Title: POLB DNA polymerase in Gallus gallus [A0A8V0ZBR9]

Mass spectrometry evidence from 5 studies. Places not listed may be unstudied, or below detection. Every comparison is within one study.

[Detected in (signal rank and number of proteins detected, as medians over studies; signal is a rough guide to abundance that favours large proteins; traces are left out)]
  DT40 cells  #1600 of 5100 (2 studies, 1300 to 1900)
  chondrogenic micromass culture  #3100 of 5900 (1 study)
  brain  #3800 of 6300 (1 study)
  midbrain  #3800 of 5800 (1 study)

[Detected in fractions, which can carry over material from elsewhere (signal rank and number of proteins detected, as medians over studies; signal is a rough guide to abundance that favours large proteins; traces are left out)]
  DT40 cells, chromatin  #640 of 4200 (1 study)